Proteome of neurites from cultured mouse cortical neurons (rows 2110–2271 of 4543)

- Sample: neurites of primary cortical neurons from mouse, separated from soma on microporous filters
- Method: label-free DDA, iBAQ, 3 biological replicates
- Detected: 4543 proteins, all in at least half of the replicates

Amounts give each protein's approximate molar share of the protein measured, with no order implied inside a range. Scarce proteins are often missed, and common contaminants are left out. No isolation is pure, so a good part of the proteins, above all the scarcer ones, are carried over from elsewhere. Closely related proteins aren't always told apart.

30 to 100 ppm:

| gene | accession | description | known location |
| --- | --- | --- | --- |
| 2410002F23Rik | Q3TE80 | RIKEN cDNA 2410002F23 gene |  |
| Abl2 | Q4JIM5 | Tyrosine-protein kinase ABL2 | cytoplasm and cytoskeleton |
| Acot13 | Q9CQR4 | Acyl-coenzyme A thioesterase 13 | cytoplasm and cytosol |
| Ada | P03958 | Adenosine deaminase | cell membrane and cell junction |
| Afap1 | Q80YS6 | Actin filament-associated protein 1 | cytoplasm and cytoskeleton |
| Aimp1 | P31230 | Aminoacyl tRNA synthase complex-interacting multifunctional protein 1 | nucleus and cytoplasm |
| Aldh4a1 | Q8CHT0 | Delta-1-pyrroline-5-carboxylate dehydrogenase, mitochondrial | mitochondrion |
| Amer2 | Q8CCJ4 | APC membrane recruitment protein 2 | cell membrane |
| Aplp1 | Q03157 | Amyloid beta precursor like protein 1 | cell membrane and cytoplasm |
| Arhgap26 | Q6ZQ82 | Rho GTPase-activating protein 26 | cell junction and focal adhesion |
| Asphd2 | Q80VP9 | Aspartate beta-hydroxylase domain-containing protein 2 | membrane |
| Atg9a | Q68FE2 | Autophagy-related protein 9A | preautophagosomal structure membrane and cytoplasmic vesicle |
| Atp2b2 | Q9R0K7 | Plasma membrane calcium-transporting ATPase 2 | cell membrane and apical cell membrane |
| Bmpr2 | O35607 | Bone morphogenetic protein receptor type-2 | cell membrane |
| Cacnb1 | Q8R3Z5 | Voltage-dependent L-type calcium channel subunit beta-1 | cell membrane and sarcolemma |
| Carhsp1 | Q9CR86 | Calcium-regulated heat stable protein 1 | cytoplasm and p-body |
| Cc2d1a | Q8K1A6 | Coiled-coil and C2 domain-containing protein 1A | cytoplasm and nucleus |
| Cdc42bpa | Q3UU96 | Serine/threonine-protein kinase MRCK alpha | cytoplasm and cell projection |
| Cdc42ep4 | Q9JM96 | Cdc42 effector protein 4 | endomembrane system and cytoplasm |
| Cdk16 | Q04735 | Cyclin-dependent kinase 16 | cytoplasm and cytoplasmic vesicle |
| Cep170b | Q80U49 | Centrosomal protein of 170 kDa protein B | cytoplasm and cytoskeleton |
| Cep41 | Q99NF3 | Centrosomal protein of 41 kDa | cytoplasm and cytoskeleton |
| Chmp2b | Q8BJF9 | Charged multivesicular body protein 2b | cytoplasm and cytosol |
| Chn1 | Q91V57 | N-chimaerin |  |
| Clstn3 | Q99JH7 | Calsyntenin-3 | postsynaptic cell membrane and endoplasmic reticulum |
| Cnbp | P53996 | CCHC-type zinc finger nucleic acid binding protein | nucleus and cytoplasm |
| Cntnap1 | O54991 | Contactin-associated protein 1 | membrane and cell junction |
| Cse1l | Q9ERK4 | Exportin-2 | cytoplasm and nucleus |
| Cttnbp2 | B9EJA2 | Cortactin-binding protein 2 | cytoplasm and cell cortex |
| Ctu2 | Q3U308 | Cytoplasmic tRNA 2-thiolation protein 2 | cytoplasm |
| Cx3cl1 | O35188 | Fractalkine | cell membrane and secreted |
| Cyth2 | P63034 | Cytohesin-2 | cell membrane and cytoplasm |
| Dcun1d1 | Q9QZ73 | DCN1-like protein 1 | nucleus and cytoplasm |
| Dnaja3 | Q99M87 | DnaJ homolog subfamily A member 3, mitochondrial | mitochondrion and cytoplasm |
| Dnajb6 | O54946 | DnaJ homolog subfamily B member 6 | cytoplasm and perinuclear region |
| Drg1 | P32233 | Developmentally-regulated GTP-binding protein 1 | nucleus and cytoplasm |
| Eif2b5 | Q8CHW4 | Translation initiation factor eIF2B subunit epsilon | cytoplasm and cytosol |
| Eif3e | P60229 | Eukaryotic translation initiation factor 3 subunit E | cytoplasm and nucleus |
| Elmod1 | Q3V1U8 | ELMO domain-containing protein 1 |  |
| Eml4 | Q3UMY5 | Echinoderm microtubule-associated protein-like 4 | cytoplasm and cytoskeleton |
| Epn2 | Q8CHU3 | Epsin-2 | cytoplasm |
| Esyt2 | Q3TZZ7 | Extended synaptotagmin-2 | cell membrane and endoplasmic reticulum |
| Exog | Q8C163 | Nuclease EXOG, mitochondrial | mitochondrion |
| Faf2 | Q3TDN2 | FAS-associated factor 2 | cytoplasm and lipid droplet |
| Gak | Q99KY4 | Cyclin-G-associated kinase | cytoplasm and perinuclear region |
| Garnl3 | Q3V0G7 | GTPase-activating Rap/Ran-GAP domain-like protein 3 |  |
| Gclc | P97494 | Glutamate--cysteine ligase catalytic subunit |  |
| Gcsh | Q91WK5 | Glycine cleavage system H protein, mitochondrial | mitochondrion |
| Gdpgp1 | Q3TLS3 | GDP-D-glucose phosphorylase 1 | cytoplasm |
| Gfus | P23591 | GDP-L-fucose synthase |  |
| Gosr2 | O35166 | Golgi SNAP receptor complex member 2 | Golgi and endoplasmic reticulum |
| Grin2b | Q01097 | Glutamate receptor ionotropic, NMDA 2B | cell membrane and postsynaptic cell membrane |
| Grm5 | Q3UVX5 | Metabotropic glutamate receptor 5 | cell membrane |
| Gspt2 | Q149F3 | Eukaryotic peptide chain release factor GTP-binding subunit ERF3B | cytoplasm |
| Hbs1l | Q69ZS7 | HBS1-like protein | cytoplasm |
| Hecw2 | Q6I6G8 | E3 ubiquitin-protein ligase HECW2 | cytoplasm and cytoskeleton |
| Hip1r | Q9JKY5 | Huntingtin-interacting protein 1-related protein | cytoplasm and perinuclear region |
| Hnrnpab | Q99020 | Heterogeneous nuclear ribonucleoprotein A/B | nucleus and cytoplasm |
| Ica1 | P97411 | Islet cell autoantigen 1 | cytoplasm and cytosol |
| Impdh1 | P50096 | Inosine-5'-monophosphate dehydrogenase 1 | cytoplasm and nucleus |
| Kbtbd11 | Q8BNW9 | Kelch repeat and BTB domain-containing protein 11 |  |
| Kiaa1671 | Q8BRV5 | Uncharacterized protein KIAA1671 |  |
| Lpgat1 | Q91YX5 | Acyl-CoA:lysophosphatidylglycerol acyltransferase 1 | endoplasmic reticulum |
| Lrfn1 | Q2WF71 | Leucine-rich repeat and fibronectin type III domain-containing protein 1 | membrane and synapse |
| Lrp1 | Q91ZX7 | Prolow-density lipoprotein receptor-related protein 1 | cell membrane and membrane |
| Lrrc4b | P0C192 | Leucine-rich repeat-containing protein 4B | membrane and presynaptic cell membrane |
| Lrsam1 | Q80ZI6 | E3 ubiquitin-protein ligase LRSAM1 | cytoplasm |
| Lsm7 | Q9CQQ8 | U6 snRNA-associated Sm-like protein LSm7 | nucleus |
| Mical3 | Q8CJ19 | [F-actin]-monooxygenase MICAL3 | cytoplasm and cell cortex |
| Micos13 | Q8R404 | MICOS complex subunit MIC13 | mitochondrion |
| Mrpl41 | Q9CQN7 | Large ribosomal subunit protein mL41 | mitochondrion |
| Mrps18b | Q99N84 | Small ribosomal subunit protein mS40 | mitochondrion |
| Mrps30 | Q9D0G0 | Large ribosomal subunit protein mL65 | mitochondrion |
| Mrrf | Q9D6S7 | Ribosome-recycling factor, mitochondrial | mitochondrion |
| Myl6b | Q8CI43 | Myosin light chain 6B |  |
| Naa15 | Q80UM3 | N-alpha-acetyltransferase 15, NatA auxiliary subunit | cytoplasm and nucleus |
| Ndufaf2 | Q59J78 | NADH dehydrogenase [ubiquinone] 1 alpha subcomplex assembly factor 2 | mitochondrion |
| Nlgn2 | Q69ZK9 | Neuroligin-2 | cell membrane and postsynaptic cell membrane |
| Nmt1 | O70310 | Glycylpeptide N-tetradecanoyltransferase 1 | cytoplasm and cytosol |
| Npdc1 | Q64322 | Neural proliferation differentiation and control protein 1 | membrane |
| Ociad2 | Q9D8W7 | OCIA domain-containing protein 2 | endosome and mitochondrion |
| Opcml | Q6DFY2 | Opioid binding protein/cell adhesion molecule-like |  |
| Otud6b | Q8K2H2 | Deubiquitinase OTUD6B |  |
| Pcca | Q91ZA3 | Propionyl-CoA carboxylase alpha chain, mitochondrial | mitochondrion |
| Pcdh7 | E9Q2S0 | Protocadherin 7 |  |
| Pcdh9 | A0A0A6YY09 | Protocadherin 9 |  |
| Phgdh | Q61753 | D-3-phosphoglycerate dehydrogenase |  |
| Pigs | Q6PD26 | GPI-anchor transamidase component PIGS | endoplasmic reticulum |
| Pigu | Q8K358 | GPI-anchor transamidase component PIGU | endoplasmic reticulum |
| Plxna2 | P70207 | Plexin-A2 | cell membrane |
| Plxna3 | P70208 | Plexin-A3 | cell membrane |
| Plxnb2 | B2RXS4 | Plexin-B2 | cell membrane |
| Ppp1r16a | Q923M0 | Protein phosphatase 1 regulatory subunit 16A | cell membrane |
| Ppp1r9a | Q7TN74 | Neurabin-1 |  |
| Ppp2cb | P62715 | Serine/threonine-protein phosphatase 2A catalytic subunit beta isoform | cytoplasm and nucleus |
| Ppp6r3 | Q922D4 | Serine/threonine-protein phosphatase 6 regulatory subunit 3 | cytoplasm and nucleus |
| Psmg3 | Q9CZH3 | Proteasome assembly chaperone 3 |  |
| Ptgr2 | Q8VDQ1 | Prostaglandin reductase 2 | cytoplasm |
| Ptprn | Q60673 | Receptor-type tyrosine-protein phosphatase-like N | membrane and cytoplasmic vesicle |
| Ptprn2 | P80560 | Receptor-type tyrosine-protein phosphatase N2 | cytoplasmic vesicle and secretory vesicle membrane |
| Rab2b | P59279 | Ras-related protein Rab-2B | cell membrane and endoplasmic reticulum |
| Rab9a | Q9R0M6 | Ras-related protein Rab-9A | cell membrane and endoplasmic reticulum |
| Raf1 | Q99N57 | RAF proto-oncogene serine/threonine-protein kinase | cytoplasm and cell membrane |
| Ralgapa1 | Q6GYP7 | Ral GTPase-activating protein subunit alpha-1 | cytoplasm and nucleus |
| Rimbp2 | Q80U40 | RIMS-binding protein 2 | cell membrane and synapse |
| Rnf7 | Q9WTZ1 | RING-box protein 2 | cytoplasm and nucleus |
| Rpl27 | P61358 | Large ribosomal subunit protein eL27 | cytoplasm and cytosol |
| Rpl7 | P14148 | Large ribosomal subunit protein uL30 | cytoplasm |
| Rps3 | P62908 | Small ribosomal subunit protein uS3 | cytoplasm and nucleus |
| Rps4x | P62702 | Small ribosomal subunit protein eS4 | cytoplasm and nucleus |
| Sema4a | Q62178 | Semaphorin-4A | cell membrane |
| Sema7a | Q9QUR8 | Semaphorin-7A | cell membrane |
| Septin7 | E9Q1G8 | Septin |  |
| Septin8 | Q8CHH9 | Septin-8 | cytoplasm and cytoskeleton |
| Sgsm1 | Q8BPQ7 | Small G protein signaling modulator 1 | Golgi and cytoplasm |
| Sh3bgrl2 | Q8BG73 | SH3 domain-binding glutamic acid-rich-like protein 2 | nucleus |
| Sh3pxd2b | A2AAY5 | SH3 and PX domain-containing protein 2B | cytoplasm and cell projection |
| Sirt5 | Q8K2C6 | NAD-dependent protein deacylase sirtuin-5, mitochondrial | mitochondrion and cytoplasm |
| Slc16a1 | P53986 | Monocarboxylate transporter 1 | cell membrane and basolateral cell membrane |
| Slc17a6 | Q8BLE7 | Vesicular glutamate transporter 2 | cytoplasmic vesicle and secretory vesicle |
| Slk | O54988 | STE20-like serine/threonine-protein kinase | cytoplasm |
| Sqstm1 | Q64337 | Sequestosome-1 | cytoplasmic vesicle and autophagosome |
| Srpk2 | O54781 | SRSF protein kinase 2 | cytoplasm and nucleus |
| Stat1 | P42225 | Signal transducer and activator of transcription 1 | cytoplasm and nucleus |
| Strip1 | Q8C079 | Striatin-interacting protein 1 | cytoplasm |
| Stxbp5l | Q5DQR4 | Syntaxin-binding protein 5-like | cytoplasm and cell membrane |
| Syap1 | Q9D5V6 | Synapse-associated protein 1 | cytoplasm and perinuclear region |
| Tbc1d13 | Q8R3D1 | TBC1 domain family member 13 | membrane and cytoplasm |
| Tceal3 | Q8R0A5 | Transcription elongation factor A protein-like 3 | nucleus |
| Thtpa | Q8JZL3 | Thiamine-triphosphatase | cytoplasm |
| Tmem33 | Q9CR67 | Transmembrane protein 33 | endoplasmic reticulum and melanosome |
| Trappc14 | Q3UTZ3 | Trafficking protein particle complex subunit 14 | cytoplasm and cytoskeleton |
| Tsfm | Q9CZR8 | Elongation factor Ts, mitochondrial | mitochondrion |
| Txn2 | P97493 | Thioredoxin, mitochondrial | mitochondrion |
| Ube2g2 | P60605 | Ubiquitin-conjugating enzyme E2 G2 | endoplasmic reticulum and lipid droplet |
| Ube2h | P62257 | Ubiquitin-conjugating enzyme E2 H |  |
| Ube2r2 | Q6ZWZ2 | Ubiquitin-conjugating enzyme E2 R2 |  |
| Uso1 | Q9Z1Z0 | General vesicular transport factor p115 | cytoplasm and cytosol |
| Usp4 | P35123 | Ubiquitin carboxyl-terminal hydrolase 4 | cytoplasm and nucleus |
| Usp7 | Q6A4J8 | Ubiquitin carboxyl-terminal hydrolase 7 | nucleus and cytoplasm |
| Vangl2 | Q91ZD4 | Vang-like protein 2 | cell membrane |
| Vash1 | Q8C1W1 | Tubulinyl-Tyr carboxypeptidase 1 | cytoplasm and secreted |
| Vps26c | O35075 | Vacuolar protein sorting-associated protein 26C | endosome |
| Vps35l | Q8BWQ6 | VPS35 endosomal protein-sorting factor-like | membrane and endosome |
| Wdfy1 | E9Q4P1 | WD repeat and FYVE domain-containing protein 1 | early endosome |
| Wdfy3 | Q6VNB8 | WD repeat and FYVE domain-containing protein 3 | nucleus and cytoplasm |
| Wdr41 | Q3UDP0 | WD repeat-containing protein 41 | cytoplasm |
| Yif1b | Q9CX30 | Protein YIF1B | endoplasmic reticulum and Golgi |

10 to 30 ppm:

| symbol | accession | protein name | known location |
| --- | --- | --- | --- |
| Ak4 | Q9WUR9 | Adenylate kinase 4, mitochondrial | mitochondrion |
| Clcn4 | Q61418 | H(+)/Cl(-) exchange transporter 4 | early endosome membrane and late endosome membrane |
| Dnm1l | Q8K1M6 | Dynamin-1-like protein | cytoplasm and cytosol |
| Gpr158 | Q8C419 | Metabotropic glycine receptor | cell membrane and postsynaptic cell membrane |
| Kalrn | A2CG49 | Kalirin | cytoplasm and cytoskeleton |
| Lrrc7 | Q80TE7 | Leucine-rich repeat-containing protein 7 | cytoplasm and postsynaptic density |
| Mark4 | Q8CIP4 | MAP/microtubule affinity-regulating kinase 4 | cytoplasm and cytoskeleton |
| Mcrip1 | Q3UGS4 | Mapk-regulated corepressor-interacting protein 1 | nucleus and cytoplasm |
| Nkiras2 | Q9CR56 | NF-kappa-B inhibitor-interacting Ras-like protein 2 | cytoplasm |
| Ocrl | Q6NVF0 | Inositol polyphosphate 5-phosphatase OCRL | cytoplasmic vesicle and phagosome membrane |
| Psmf1 | Q8BHL8 | Proteasome inhibitor PI31 subunit | cytoplasm and endoplasmic reticulum |
| Ptpn1 | P35821 | Tyrosine-protein phosphatase non-receptor type 1 | endoplasmic reticulum |
| Rad23a | P54726 | UV excision repair protein RAD23 homolog A | nucleus |
| Rgs20 | Q9QZB1 | Regulator of G-protein signaling 20 | membrane and nucleus |